**Os06g0724600 (Os06g0724600 protein) in Oryza sativa**

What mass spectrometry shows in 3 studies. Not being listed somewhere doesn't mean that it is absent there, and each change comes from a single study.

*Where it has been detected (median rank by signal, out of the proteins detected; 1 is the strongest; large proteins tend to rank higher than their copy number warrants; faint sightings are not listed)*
* shoot [no. 2100 of 4300 (1 study)]
* shoot (Oryza sativa with Rhizoctonia solani) [no. 2200 of 4300 (1 study)]
* leaf [no. 3200 of 6800 (2 studies, 2000 to 4400)]